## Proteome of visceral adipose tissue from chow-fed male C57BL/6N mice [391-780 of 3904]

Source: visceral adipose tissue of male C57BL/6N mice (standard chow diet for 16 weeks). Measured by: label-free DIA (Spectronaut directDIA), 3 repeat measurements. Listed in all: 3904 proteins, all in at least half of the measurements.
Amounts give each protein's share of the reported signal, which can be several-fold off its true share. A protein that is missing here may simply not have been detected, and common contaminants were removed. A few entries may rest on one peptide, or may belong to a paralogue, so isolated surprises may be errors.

391. Bckdha 2-oxoisovalerate dehydrogenase subunit alpha, mitochondrial [P50136] — 0.024%
392. Pacsin2 Protein kinase C and casein kinase substrate in neurons protein 2 [Q9WVE8] — 0.024%
393. Glo1 Lactoylglutathione lyase [Q9CPU0] — 0.024%
394. Suclg1 Succinate--CoA ligase [ADP/GDP-forming] subunit alpha, mitochondrial [Q9WUM5] — 0.024%
395. Tbcb Tubulin-folding cofactor B [Q9D1E6] — 0.024%
396. Akr1b1 Aldo-keto reductase family 1 member B1 [P45376] — 0.024%
397. Orm1 Alpha-1-acid glycoprotein 1 [Q60590] — 0.024%
398. Erp29 Endoplasmic reticulum resident protein 29 [P57759] — 0.024%
399. Ctsb Cathepsin B [P10605] — 0.024%
400. Cyb5a Cytochrome b5 [P56395] — 0.024%
401. Pygb Glycogen phosphorylase, brain form [Q8CI94] — 0.024%
402. Selenop Selenoprotein P [P70274] — 0.024%
403. Sec31a Protein transport protein Sec31A [Q3UPL0] — 0.024%
404. Bhmt Betaine--homocysteine S-methyltransferase 1 [O35490] — 0.024%
405. Ppp2r1a Serine/threonine-protein phosphatase 2A 65 kDa regulatory subunit A alpha isoform [Q76MZ3] — 0.024%
406. Des Desmin [P31001] — 0.024%
407. H2-K1 H-2 class I histocompatibility antigen, K-B alpha chain [P01901] — 0.024%
408. Psma4 Proteasome subunit alpha type-4 [Q9R1P0] — 0.024%
409. Arf4 ADP-ribosylation factor 4 [P61750] — 0.024%
410. She SH2 domain-containing adapter protein E [Q8BSD5] — 0.024%
411. Pgrmc1 Membrane-associated progesterone receptor component 1 [O55022] — 0.024%
412. Gdi1 Rab GDP dissociation inhibitor alpha [P50396] — 0.024%
413. Aldh9a1 4-trimethylaminobutyraldehyde dehydrogenase [Q9JLJ2] — 0.023%
414. Rps12 Small ribosomal subunit protein eS12 [P63323] — 0.023%
415. Sh3glb1 Endophilin-B1 [Q9JK48] — 0.023%
416. St6galnac1 Alpha-N-acetylgalactosaminide alpha-2,6-sialyltransferase 1 [Q9QZ39] — 0.023%
417. Cmbl Carboxymethylenebutenolidase homolog [Q8R1G2] — 0.023%
418. Anp32b Acidic leucine-rich nuclear phosphoprotein 32 family member B [Q9EST5] — 0.023%
419. Chchd3 MICOS complex subunit Mic19 [Q9CRB9] — 0.023%
420. Dnm2 Dynamin-2 [P39054] — 0.023%
421. Ces1c Carboxylesterase 1C [P23953] — 0.023%
422. Ube2l3 Ubiquitin-conjugating enzyme E2 L3 [P68037] — 0.023%
423. Rps3a Small ribosomal subunit protein eS1 [P97351] — 0.023%
424. Serpina1b Alpha-1-antitrypsin 1-2 [P22599] — 0.023%
425. Ubxn1 UBX domain-containing protein 1 [Q922Y1] — 0.023%
426. Mapk3 Mitogen-activated protein kinase 3 [Q63844] — 0.023%
427. Rrbp1 Ribosome-binding protein 1 [Q99PL5] — 0.023%
428. Isyna1 Inositol-3-phosphate synthase 1 [Q9JHU9] — 0.022%
429. Fbln5 Fibulin-5 [Q9WVH9] — 0.022%
430. Ca1 Carbonic anhydrase 1 [P13634] — 0.022%
431. Tma7 Translation machinery-associated protein 7 [Q8K003] — 0.022%
432. Hnrnpc Heterogeneous nuclear ribonucleoproteins C1/C2 [Q9Z204] — 0.022%
433. Psma6 Proteasome subunit alpha type-6 [Q9QUM9] — 0.022%
434. Tubb5 Tubulin beta-5 chain [P99024] — 0.022%
435. Sord Sorbitol dehydrogenase [Q64442] — 0.022%
436. Wdr1 WD repeat-containing protein 1 [O88342] — 0.022%
437. Tpm1 Tropomyosin alpha-1 chain [P58771] — 0.022%
438. Ddx1 ATP-dependent RNA helicase DDX1 [Q91VR5] — 0.022%
439. Clybl Citramalyl-CoA lyase, mitochondrial [Q8R4N0] — 0.022%
440. Rsu1 Ras suppressor protein 1 [Q01730] — 0.022%
441. Qdpr Dihydropteridine reductase [Q8BVI4] — 0.022%
442. Cox5b Cytochrome c oxidase subunit 5B, mitochondrial [P19536] — 0.022%
443. Septin8 Septin-8 [Q8CHH9] — 0.021%
444. Epb41l2 Band 4.1-like protein 2 [O70318] — 0.021%
445. Mup3 Major urinary protein 3 [P04939] — 0.021%
446. Tbca Tubulin-specific chaperone A [P48428] — 0.021%
447. Ighg1 Ig gamma-1 chain C region secreted form [P01868] — 0.021%
448. Eef1g Elongation factor 1-gamma [Q9D8N0] — 0.021%
449. Pdhx Pyruvate dehydrogenase protein X component, mitochondrial [Q8BKZ9] — 0.021%
450. Nagk N-acetyl-D-glucosamine kinase [Q9QZ08] — 0.021%
451. Serpinh1 Serpin H1 [P19324] — 0.021%
452. Cox4i1 Cytochrome c oxidase subunit 4 isoform 1, mitochondrial [P19783] — 0.021%
453. Mgst1 Microsomal glutathione S-transferase 1 [Q91VS7] — 0.021%
454. Mvp Major vault protein [Q9EQK5] — 0.021%
455. Gpx3 Glutathione peroxidase 3 [P46412] — 0.021%
456. Acat2 Acetyl-CoA acetyltransferase, cytosolic [Q8CAY6] — 0.021%
457. Baz2a Bromodomain adjacent to zinc finger domain protein 2A [Q91YE5] — 0.021%
458. Cbr3 Carbonyl reductase [NADPH] 3 [Q8K354] — 0.021%
459. Mlf1 Myeloid leukemia factor 1 [Q9QWV4] — 0.021%
460. Q91V76 Ester hydrolase C11orf54 homolog — 0.021%
461. Egfr Epidermal growth factor receptor [Q01279] — 0.021%
462. Vps35 Vacuolar protein sorting-associated protein 35 [Q9EQH3] — 0.021%
463. Snx2 Sorting nexin-2 [Q9CWK8] — 0.021%
464. Mup18 Major urinary protein 18 [A2BIM8] — 0.021%
465. Pgm1 Phosphoglucomutase-1 [Q9D0F9] — 0.02%
466. Fh Fumarate hydratase, mitochondrial [P97807] — 0.02%
467. Arcn1 Coatomer subunit delta [Q5XJY5] — 0.02%
468. Rpn1 Dolichyl-diphosphooligosaccharide--protein glycosyltransferase subunit 1 [Q91YQ5] — 0.02%
469. Coro1a Coronin-1A [O89053] — 0.02%
470. Ech1 Delta(3,5)-Delta(2,4)-dienoyl-CoA isomerase, mitochondrial [O35459] — 0.02%
471. Adk Adenosine kinase [P55264] — 0.02%
472. Lcn5 Epididymal-specific lipocalin-5 [A2AJB7] — 0.02%
473. Bgn Biglycan [P28653] — 0.02%
474. Coro1b Coronin-1B [Q9WUM3] — 0.02%
475. Cct6a T-complex protein 1 subunit zeta [P80317] — 0.02%
476. Trim16 Tripartite motif-containing protein 16 [Q99PP9] — 0.02%
477. Ecm1 Extracellular matrix protein 1 [Q61508] — 0.02%
478. Lrp1 Prolow-density lipoprotein receptor-related protein 1 [Q91ZX7] — 0.02%
479. Pdcd6ip Programmed cell death 6-interacting protein [Q9WU78] — 0.02%
480. Mtap S-methyl-5'-thioadenosine phosphorylase [Q9CQ65] — 0.02%
481. Arpc5 Actin-related protein 2/3 complex subunit 5 [Q9CPW4] — 0.02%
482. Prdx4 Peroxiredoxin-4 [O08807] — 0.02%
483. Azgp1 Zinc-alpha-2-glycoprotein [Q64726] — 0.02%
484. Hadhb Trifunctional enzyme subunit beta, mitochondrial [Q99JY0] — 0.02%
485. Erp44 Endoplasmic reticulum resident protein 44 [Q9D1Q6] — 0.02%
486. Myl9 Myosin regulatory light polypeptide 9 [Q9CQ19] — 0.02%
487. Plec Plectin [Q9QXS1] — 0.02%
488. Psmb7 Proteasome subunit beta type-7 [P70195] — 0.02%
489. Adh1 Alcohol dehydrogenase 1 [P00329] — 0.02%
490. Ctbp1 C-terminal-binding protein 1 [O88712] — 0.02%
491. Flnc Filamin-C [Q8VHX6] — 0.02%
492. Col6a1 Collagen alpha-1(VI) chain [Q04857] — 0.02%
493. Acadvl Very long-chain specific acyl-CoA dehydrogenase, mitochondrial [P50544] — 0.02%
494. Otub1 Ubiquitin thioesterase OTUB1 [Q7TQI3] — 0.02%
495. Eif2s1 Eukaryotic translation initiation factor 2 subunit 1 [Q6ZWX6] — 0.02%
496. Hnrnpab Heterogeneous nuclear ribonucleoprotein A/B [Q99020] — 0.02%
497. Rpia Ribose-5-phosphate isomerase [P47968] — 0.02%
498. Csde1 Cold shock domain-containing protein E1 [Q91W50] — 0.02%
499. Rab1a Ras-related protein Rab-1A [P62821] — 0.02%
500. Apoa2 Apolipoprotein A-II [P09813] — 0.02%
501. Cd300lg CMRF35-like molecule 9 [Q1ERP8] — 0.02%
502. Prkar2a cAMP-dependent protein kinase type II-alpha regulatory subunit [P12367] — 0.019%
503. Col18a1 Collagen alpha-1(XVIII) chain [P39061] — 0.019%
504. Eif5a Eukaryotic translation initiation factor 5A-1 [P63242] — 0.019%
505. Atp1a1 Sodium/potassium-transporting ATPase subunit alpha-1 [Q8VDN2] — 0.019%
506. Aldh7a1 Alpha-aminoadipic semialdehyde dehydrogenase [Q9DBF1] — 0.019%
507. Cct8 T-complex protein 1 subunit theta [P42932] — 0.019%
508. Lamp2 Lysosome-associated membrane glycoprotein 2 [P17047] — 0.019%
509. Mocs3 Adenylyltransferase and sulfurtransferase MOCS3 [A2BDX3] — 0.019%
510. Atp5f1c ATP synthase F(1) complex subunit gamma, mitochondrial [Q91VR2] — 0.019%
511. Eea1 Early endosome antigen 1 [Q8BL66] — 0.019%
512. Ttc3 E3 ubiquitin-protein ligase TTC3 [O88196] — 0.019%
513. Thrap3 Thyroid hormone receptor-associated protein 3 [Q569Z6] — 0.019%
514. Lpp Lipoma-preferred partner homolog [Q8BFW7] — 0.019%
515. Cs Citrate synthase, mitochondrial [Q9CZU6] — 0.019%
516. Hsd17b4 Peroxisomal multifunctional enzyme type 2 [P51660] — 0.019%
517. Pgam2 Phosphoglycerate mutase 2 [O70250] — 0.019%
518. Hspa4 Heat shock 70 kDa protein 4 [Q61316] — 0.019%
519. Itgb1 Integrin beta-1 [P09055] — 0.019%
520. Cct2 T-complex protein 1 subunit beta [P80314] — 0.019%
521. Dnajb11 DnaJ homolog subfamily B member 11 [Q99KV1] — 0.019%
522. Asrgl1 Isoaspartyl peptidase/L-asparaginase [Q8C0M9] — 0.019%
523. Ldhd Probable D-lactate dehydrogenase, mitochondrial [Q7TNG8] — 0.018%
524. Uqcrfs1 Cytochrome b-c1 complex subunit Rieske, mitochondrial [Q9CR68] — 0.018%
525. Aqp1 Aquaporin-1 [Q02013] — 0.018%
526. Dctn3 Dynactin subunit 3 [Q9Z0Y1] — 0.018%
527. Sod3 Extracellular superoxide dismutase [Cu-Zn] [O09164] — 0.018%
528. Vps29 Vacuolar protein sorting-associated protein 29 [Q9QZ88] — 0.018%
529. Pabpc1 Polyadenylate-binding protein 1 [P29341] — 0.018%
530. Map4 Microtubule-associated protein 4 [P27546] — 0.018%
531. Wars1 Tryptophan--tRNA ligase, cytoplasmic [P32921] — 0.018%
532. C4bpa C4b-binding protein [P08607] — 0.018%
533. Vdac1 Non-selective voltage-gated ion channel VDAC1 [Q60932] — 0.018%
534. Srsf3 Serine/arginine-rich splicing factor 3 [P84104] — 0.018%
535. Hmgb1 High mobility group protein B1 [P63158] — 0.018%
536. Atp6v1a V-type proton ATPase catalytic subunit A [P50516] — 0.018%
537. Serpinb6 Serpin B6 [Q60854] — 0.018%
538. Pcbp1 Poly(rC)-binding protein 1 [P60335] — 0.018%
539. Adrm1 Proteasomal ubiquitin receptor ADRM1 [Q9JKV1] — 0.018%
540. Qsox1 Sulfhydryl oxidase 1 [Q8BND5] — 0.018%
541. Psat1 Phosphoserine aminotransferase [Q99K85] — 0.018%
542. Oat Ornithine aminotransferase, mitochondrial [P29758] — 0.018%
543. Dbt Lipoamide acyltransferase component of branched-chain alpha-keto acid dehydrogenase complex, mitochondrial [P53395] — 0.018%
544. Slc4a1 Band 3 anion transport protein [P04919] — 0.018%
545. Pygm Glycogen phosphorylase, muscle form [Q9WUB3] — 0.018%
546. Acly ATP-citrate synthase [Q91V92] — 0.018%
547. Dctn2 Dynactin subunit 2 [Q99KJ8] — 0.018%
548. Dag1 Dystroglycan 1 [Q62165] — 0.018%
549. Rab11b Ras-related protein Rab-11B [P46638] — 0.018%
550. Get3 ATPase GET3 [O54984] — 0.018%
551. Psap Prosaposin [Q61207] — 0.018%
552. Hint1 Adenosine 5'-monophosphoramidase HINT1 [P70349] — 0.018%
553. Bcat2 Branched-chain-amino-acid aminotransferase, mitochondrial [O35855] — 0.018%
554. Ddah1 N(G),N(G)-dimethylarginine dimethylaminohydrolase 1 [Q9CWS0] — 0.018%
555. Rpl13 Large ribosomal subunit protein eL13 [P47963] — 0.018%
556. Psma5 Proteasome subunit alpha type-5 [Q9Z2U1] — 0.018%
557. Sorbs2 Sorbin and SH3 domain-containing protein 2 [Q3UTJ2] — 0.018%
558. Rpl22 Large ribosomal subunit protein eL22 [P67984] — 0.018%
559. Hprt1 Hypoxanthine-guanine phosphoribosyltransferase [P00493] — 0.018%
560. Isg15 Ubiquitin-like protein ISG15 [Q64339] — 0.018%
561. Odf1 Outer dense fiber protein 1 [Q61999] — 0.018%
562. Erlin2 Erlin-2 [Q8BFZ9] — 0.018%
563. Jpt2 Jupiter microtubule associated homolog 2 [Q6PGH2] — 0.017%
564. Nans N-acetylneuraminate-9-phosphate synthase [Q99J77] — 0.017%
565. Atic Bifunctional purine biosynthesis protein ATIC [Q9CWJ9] — 0.017%
566. Mat2b Methionine adenosyltransferase 2 subunit beta [Q99LB6] — 0.017%
567. Myo1c Unconventional myosin-Ic [Q9WTI7] — 0.017%
568. Ppp1r7 Protein phosphatase 1 regulatory subunit 7 [Q3UM45] — 0.017%
569. Snrpg Small nuclear ribonucleoprotein G [P62309] — 0.017%
570. Rps26 Small ribosomal subunit protein eS26 [P62855] — 0.017%
571. Ndufs3 NADH dehydrogenase [ubiquinone] iron-sulfur protein 3, mitochondrial [Q9DCT2] — 0.017%
572. Manf Mesencephalic astrocyte-derived neurotrophic factor [Q9CXI5] — 0.017%
573. Pdlim7 PDZ and LIM domain protein 7 [Q3TJD7] — 0.017%
574. Atp6v1g1 V-type proton ATPase subunit G 1 [Q9CR51] — 0.017%
575. Epor Erythropoietin receptor [P14753] — 0.017%
576. Plg Plasminogen [P20918] — 0.017%
577. Il1rap Interleukin-1 receptor accessory protein [Q61730] — 0.017%
578. Pak2 Serine/threonine-protein kinase PAK 2 [Q8CIN4] — 0.017%
579. Nudt5 ADP-sugar pyrophosphatase [Q9JKX6] — 0.017%
580. Pgam1 Phosphoglycerate mutase 1 [Q9DBJ1] — 0.017%
581. Akr7a2 Aflatoxin B1 aldehyde reductase member 2 [Q8CG76] — 0.017%
582. Eno2 Gamma-enolase [P17183] — 0.017%
583. Bpgm Bisphosphoglycerate mutase [P15327] — 0.017%
584. Hsd17b10 3-hydroxyacyl-CoA dehydrogenase type-2 [O08756] — 0.017%
585. Ppp1r12a Protein phosphatase 1 regulatory subunit 12A [Q9DBR7] — 0.017%
586. Cmpk1 UMP-CMP kinase [Q9DBP5] — 0.017%
587. Aldh1a7 Aldehyde dehydrogenase, cytosolic 1 [O35945] — 0.017%
588. Ddx3x ATP-dependent RNA helicase DDX3X [Q62167] — 0.017%
589. Ephx2 Bifunctional epoxide hydrolase 2 [P34914] — 0.017%
590. Sars1 Serine--tRNA ligase, cytoplasmic [P26638] — 0.017%
591. Itih2 Inter-alpha-trypsin inhibitor heavy chain H2 [Q61703] — 0.017%
592. Actn4 Alpha-actinin-4 [P57780] — 0.017%
593. Pafah1b1 Platelet-activating factor acetylhydrolase IB subunit beta [P63005] — 0.017%
594. Esyt2 Extended synaptotagmin-2 [Q3TZZ7] — 0.016%
595. Ahsg Alpha-2-HS-glycoprotein [P29699] — 0.016%
596. Rpl6 Large ribosomal subunit protein eL6 [P47911] — 0.016%
597. Acyp1 Acylphosphatase-1 [P56376] — 0.016%
598. Snrnp70 U1 small nuclear ribonucleoprotein 70 kDa [Q62376] — 0.016%
599. Sub1 Activated RNA polymerase II transcriptional coactivator p15 [P11031] — 0.016%
600. Itih4 Inter alpha-trypsin inhibitor, heavy chain 4 [A6X935] — 0.016%
601. Rpl3 Large ribosomal subunit protein uL3 [P27659] — 0.016%
602. Bcam Basal cell adhesion molecule [Q9R069] — 0.016%
603. Rab8a Ras-related protein Rab-8A [P55258] — 0.016%
604. Uqcrb Cytochrome b-c1 complex subunit 7 [Q9D855] — 0.016%
605. Acadsb Short/branched chain specific acyl-CoA dehydrogenase, mitochondrial [Q9DBL1] — 0.016%
606. Chadl Chondroadherin-like protein [E9Q7T7] — 0.016%
607. Arhgdib Rho GDP-dissociation inhibitor 2 [Q61599] — 0.016%
608. Pdlim5 PDZ and LIM domain protein 5 [Q8CI51] — 0.016%
609. Ighv1-62-3 Ig heavy chain V region 1-62-3 [P01754] — 0.016%
610. Zzef1 Zinc finger ZZ-type and EF-hand domain-containing protein 1 [Q5SSH7] — 0.016%
611. Rpl8 Large ribosomal subunit protein uL2 [P62918] — 0.016%
612. Kpnb1 Importin subunit beta-1 [P70168] — 0.016%
613. Ablim1 Actin-binding LIM protein 1 [Q8K4G5] — 0.016%
614. Txnl1 Thioredoxin-like protein 1 [Q8CDN6] — 0.016%
615. Lap3 Cytosol aminopeptidase [Q9CPY7] — 0.016%
616. Eppk1 Epiplakin [Q8R0W0] — 0.016%
617. Cyp2e1 Cytochrome P450 2E1 [Q05421] — 0.016%
618. Rps8 Small ribosomal subunit protein eS8 [P62242] — 0.016%
619. Fah Fumarylacetoacetase [P35505] — 0.016%
620. Arf3 ADP-ribosylation factor 3 [P61205] — 0.016%
621. Apmap Adipocyte plasma membrane-associated protein [Q9D7N9] — 0.016%
622. Sh3bgrl Adapter Sh3bgrl [Q9JJU8] — 0.016%
623. Psma3 Proteasome subunit alpha type-3 [O70435] — 0.016%
624. Nme2 Nucleoside diphosphate kinase B [Q01768] — 0.016%
625. Psme1 Proteasome activator complex subunit 1 [P97371] — 0.016%
626. Rps7 Small ribosomal subunit protein eS7 [P62082] — 0.016%
627. Dmd Dystrophin [P11531] — 0.015%
628. Psmb4 Proteasome subunit beta type-4 [P99026] — 0.015%
629. Csrp1 Cysteine and glycine-rich protein 1 [P97315] — 0.015%
630. Steap4 Metalloreductase STEAP4 [Q923B6] — 0.015%
631. Sh3glb2 Endophilin-B2 [Q8R3V5] — 0.015%
632. Psmb1 Proteasome subunit beta type-1 [O09061] — 0.015%
633. Apeh Acylamino-acid-releasing enzyme [Q8R146] — 0.015%
634. Hacd2 Very-long-chain (3R)-3-hydroxyacyl-CoA dehydratase 2 [Q9D3B1] — 0.015%
635. Hyou1 Hypoxia up-regulated protein 1 [Q9JKR6] — 0.015%
636. Mccc1 Methylcrotonoyl-CoA carboxylase subunit alpha, mitochondrial [Q99MR8] — 0.015%
637. Sorbs3 Vinexin [Q9R1Z8] — 0.015%
638. Tmpo Lamina-associated polypeptide 2, isoforms alpha/zeta [Q61033] — 0.015%
639. P03987 Ig gamma-3 chain C region — 0.015%
640. Hk1 Hexokinase-1 [P17710] — 0.015%
641. Tnks1bp1 182 kDa tankyrase-1-binding protein [P58871] — 0.015%
642. Nudc Nuclear migration protein nudC [O35685] — 0.015%
643. Atp5me ATP synthase F(0) complex subunit e, mitochondrial [Q06185] — 0.015%
644. Septin7 Septin-7 [O55131] — 0.015%
645. Srsf6 Serine/arginine-rich splicing factor 6 [Q3TWW8] — 0.015%
646. Ehd1 EH domain-containing protein 1 [Q9WVK4] — 0.015%
647. P01746 Ig heavy chain V region 93G7 — 0.015%
648. Ruvbl2 RuvB-like 2 [Q9WTM5] — 0.015%
649. Sugt1 Protein SGT1 homolog [Q9CX34] — 0.015%
650. Bpnt1 3'(2'),5'-bisphosphate nucleotidase 1 [Q9Z0S1] — 0.015%
651. Pccb Propionyl-CoA carboxylase beta chain, mitochondrial [Q99MN9] — 0.015%
652. Mbnl1 Muscleblind-like protein 1 [Q9JKP5] — 0.015%
653. Slc2a3 Solute carrier family 2, facilitated glucose transporter member 3 [P32037] — 0.015%
654. Gns N-acetylglucosamine-6-sulfatase [Q8BFR4] — 0.015%
655. P06330 Ig heavy chain V region AC38 205.12 — 0.015%
656. Cct5 T-complex protein 1 subunit epsilon [P80316] — 0.015%
657. Tln2 Talin-2 [Q71LX4] — 0.014%
658. Rps6 Small ribosomal subunit protein eS6 [P62754] — 0.014%
659. Secisbp2l Selenocysteine insertion sequence-binding protein 2-like [Q6A098] — 0.014%, found in 2 of 3
660. Aco1 Cytoplasmic aconitate hydratase [P28271] — 0.014%
661. Arpc3 Actin-related protein 2/3 complex subunit 3 [Q9JM76] — 0.014%
662. Twf1 Twinfilin-1 [Q91YR1] — 0.014%
663. Rida 2-iminobutanoate/2-iminopropanoate deaminase [P52760] — 0.014%
664. Pts 6-pyruvoyl tetrahydrobiopterin synthase [Q9R1Z7] — 0.014%
665. Cfb Complement factor B [P04186] — 0.014%
666. Nap1l1 Nucleosome assembly protein 1-like 1 [P28656] — 0.014%
667. Nampt Nicotinamide phosphoribosyltransferase [Q99KQ4] — 0.014%
668. Tpd52l2 Tumor protein D54 [Q9CYZ2] — 0.014%
669. Rtn4 Reticulon-4 [Q99P72] — 0.014%
670. Rad23b UV excision repair protein RAD23 homolog B [P54728] — 0.014%
671. Ddx17 Probable ATP-dependent RNA helicase DDX17 [Q501J6] — 0.014%
672. Nherf1 Na(+)/H(+) exchange regulatory cofactor NHE-RF1 [P70441] — 0.014%
673. Copb2 Coatomer subunit beta' [O55029] — 0.014%
674. Palld Palladin [Q9ET54] — 0.014%
675. Papln Papilin [Q9EPX2] — 0.014%
676. Nptn Neuroplastin [P97300] — 0.014%
677. Akap12 A-kinase anchor protein 12 [Q9WTQ5] — 0.014%
678. Mif Macrophage migration inhibitory factor [P34884] — 0.014%
679. Hnrnpl Heterogeneous nuclear ribonucleoprotein L [Q8R081] — 0.014%
680. Zyx Zyxin [Q62523] — 0.014%
681. Psmc3 26S proteasome regulatory subunit 6A [O88685] — 0.014%
682. Snx12 Sorting nexin-12 [O70493] — 0.014%
683. Entpd2 Ectonucleoside triphosphate diphosphohydrolase 2 [O55026] — 0.014%
684. Urod Uroporphyrinogen decarboxylase [P70697] — 0.014%
685. Anxa11 Annexin A11 [P97384] — 0.014%
686. Hmgcs2 Hydroxymethylglutaryl-CoA synthase, mitochondrial [P54869] — 0.014%
687. Arpc4 Actin-related protein 2/3 complex subunit 4 [P59999] — 0.014%
688. Acaa1b 3-ketoacyl-CoA thiolase B, peroxisomal [Q8VCH0] — 0.014%
689. Syncrip Heterogeneous nuclear ribonucleoprotein Q [Q7TMK9] — 0.014%
690. Gpt Alanine aminotransferase 1 [Q8QZR5] — 0.014%
691. Tmem109 Voltage-gated monoatomic cation channel TMEM109 [Q3UBX0] — 0.014%
692. Thbs1 Thrombospondin-1 [P35441] — 0.014%
693. P01631 Ig kappa chain V-II region 26-10 — 0.014%
694. Dpep1 Dipeptidase 1 [P31428] — 0.014%
695. Ybx1 Y-box-binding protein 1 [P62960] — 0.014%
696. Mylk Myosin light chain kinase, smooth muscle [Q6PDN3] — 0.014%
697. Ube2n Ubiquitin-conjugating enzyme E2 N [P61089] — 0.014%
698. Rnf114 E3 ubiquitin-protein ligase RNF114 [Q9ET26] — 0.014%
699. Rpsa Small ribosomal subunit protein uS2 [P14206] — 0.014%
700. H2az1 Histone H2A.Z [P0C0S6] — 0.014%
701. Hdlbp Vigilin [Q8VDJ3] — 0.014%
702. Pnpla2 Patatin-like phospholipase domain-containing protein 2 [Q8BJ56] — 0.013%
703. Hars1 Histidine--tRNA ligase, cytoplasmic [Q61035] — 0.013%
704. Idh3g Isocitrate dehydrogenase [NAD] subunit gamma 1, mitochondrial [P70404] — 0.013%
705. Dynll2 Dynein light chain 2, cytoplasmic [Q9D0M5] — 0.013%
706. Ptges3 Prostaglandin E synthase 3 [Q9R0Q7] — 0.013%
707. Rab3d Ras-related protein Rab-3D [P35276] — 0.013%
708. Odf2 Outer dense fiber protein 2 [A3KGV1] — 0.013%
709. Ppib Peptidyl-prolyl cis-trans isomerase B [P24369] — 0.013%
710. Trappc3 Trafficking protein particle complex subunit 3 [O55013] — 0.013%
711. Pmpcb Mitochondrial-processing peptidase subunit beta [Q9CXT8] — 0.013%
712. Rbbp9 Serine hydrolase RBBP9 [O88851] — 0.013%
713. Ddost Dolichyl-diphosphooligosaccharide--protein glycosyltransferase 48 kDa subunit [O54734] — 0.013%
714. Coa7 Cytochrome c oxidase assembly factor 7 [Q921H9] — 0.013%
715. Nfs1 Cysteine desulfurase [Q9Z1J3] — 0.013%
716. Tardbp TAR DNA-binding protein 43 [Q921F2] — 0.013%
717. Vat1 Synaptic vesicle membrane protein VAT-1 homolog [Q62465] — 0.013%
718. Capn2 Calpain-2 catalytic subunit [O08529] — 0.013%
719. Acyp2 Acylphosphatase-2 [P56375] — 0.013%
720. Hnrnpm Heterogeneous nuclear ribonucleoprotein M [Q9D0E1] — 0.013%
721. P01637 Ig kappa chain V-V region T1 — 0.013%
722. Glud1 Glutamate dehydrogenase 1, mitochondrial [P26443] — 0.013%
723. Dbil5 Diazepam-binding inhibitor-like 5 [O09035] — 0.013%
724. Macroh2a1 Core histone macro-H2A.1 [Q9QZQ8] — 0.013%
725. Dpp3 Dipeptidyl peptidase 3 [Q99KK7] — 0.013%
726. Galm Galactose mutarotase [Q8K157] — 0.013%
727. Apoa4 Apolipoprotein A-IV [P06728] — 0.013%
728. Tax1bp3 Tax1-binding protein 3 [Q9DBG9] — 0.013%
729. Cox6c Cytochrome c oxidase subunit 6C [Q9CPQ1] — 0.013%
730. Snd1 Staphylococcal nuclease domain-containing protein 1 [Q78PY7] — 0.013%
731. Afdn Afadin [Q9QZQ1] — 0.013%
732. Cct3 T-complex protein 1 subunit gamma [P80318] — 0.013%
733. Hexb Beta-hexosaminidase subunit beta [P20060] — 0.013%
734. Dhdh Trans-1,2-dihydrobenzene-1,2-diol dehydrogenase [Q9DBB8] — 0.013%
735. Gcn1 Stalled ribosome sensor GCN1 [E9PVA8] — 0.013%
736. Ppp1ca Serine/threonine-protein phosphatase PP1-alpha catalytic subunit [P62137] — 0.013%
737. Enpp1 Ectonucleotide pyrophosphatase/phosphodiesterase family member 1 [P06802] — 0.013%
738. Ace Angiotensin-converting enzyme [P09470] — 0.013%
739. Dnajc3 DnaJ homolog subfamily C member 3 [Q91YW3] — 0.013%
740. Ndufb11 NADH dehydrogenase [ubiquinone] 1 beta subcomplex subunit 11, mitochondrial [O09111] — 0.013%
741. Slc25a4 ADP/ATP translocase 1 [P48962] — 0.013%
742. Nln Neurolysin, mitochondrial [Q91YP2] — 0.013%
743. Chmp5 Charged multivesicular body protein 5 [Q9D7S9] — 0.013%
744. Tcp1 T-complex protein 1 subunit alpha [P11983] — 0.013%
745. Acaa1a 3-ketoacyl-CoA thiolase A, peroxisomal [Q921H8] — 0.013%
746. Ppp2r2a Serine/threonine-protein phosphatase 2A 55 kDa regulatory subunit B alpha isoform [Q6P1F6] — 0.013%
747. Rps3 Small ribosomal subunit protein uS3 [P62908] — 0.013%
748. Ppl Periplakin [Q9R269] — 0.012%
749. Atp1a2 Sodium/potassium-transporting ATPase subunit alpha-2 [Q6PIE5] — 0.012%
750. Igkv6-17 Immunoglobulin kappa chain variable 6-17 [P01633] — 0.012%
751. Arpin Arpin [Q9D0A3] — 0.012%
752. Cops5 COP9 signalosome complex subunit 5 [O35864] — 0.012%
753. Vta1 Vacuolar protein sorting-associated protein VTA1 homolog [Q9CR26] — 0.012%
754. Hsd17b8 (3R)-3-hydroxyacyl-CoA dehydrogenase [P50171] — 0.012%
755. Anxa7 Annexin A7 [Q07076] — 0.012%
756. Sult1e1 Sulfotransferase 1E1 [P49891] — 0.012%
757. Inhca Inhibitor of carbonic anhydrase [Q9DBD0] — 0.012%
758. Pdxdc1 Pyridoxal-dependent decarboxylase domain-containing protein 1 [Q99K01] — 0.012%
759. Slc1a5 Neutral amino acid transporter B(0) [P51912] — 0.012%
760. Cox5a Cytochrome c oxidase subunit 5A, mitochondrial [P12787] — 0.012%
761. Mpp1 55 kDa erythrocyte membrane protein [P70290] — 0.012%
762. Sf3b2 Splicing factor 3B subunit 2 [Q3UJB0] — 0.012%
763. Napa Alpha-soluble NSF attachment protein [Q9DB05] — 0.012%
764. Tmem43 Transmembrane protein 43 [Q9DBS1] — 0.012%
765. Mapk14 Mitogen-activated protein kinase 14 [P47811] — 0.012%, found in 2 of 3
766. Ewsr1 RNA-binding protein EWS [Q61545] — 0.012%
767. Rack1 Small ribosomal subunit protein RACK1 [P68040] — 0.012%
768. Myh10 Myosin-10 [Q61879] — 0.012%
769. Acot1 Acyl-coenzyme A thioesterase 1 [O55137] — 0.012%
770. Gusb Beta-glucuronidase [P12265] — 0.012%
771. Purb Transcriptional regulator protein Pur-beta [O35295] — 0.012%
772. Bin1 Myc box-dependent-interacting protein 1 [O08539] — 0.012%
773. Pdap1 28 kDa heat- and acid-stable phosphoprotein [Q3UHX2] — 0.012%
774. Cbx1 Chromobox protein homolog 1 [P83917] — 0.012%
775. Itpa Inosine triphosphate pyrophosphatase [Q9D892] — 0.012%
776. Rpl23a Large ribosomal subunit protein uL23 [P62751] — 0.012%
777. Csad Cysteine sulfinic acid decarboxylase [Q9DBE0] — 0.012%
778. Pa2g4 Proliferation-associated protein 2G4 [P50580] — 0.012%
779. Actr3 Actin-related protein 3 [Q99JY9] — 0.012%
780. Mapre1 Microtubule-associated protein RP/EB family member 1 [Q61166] — 0.012%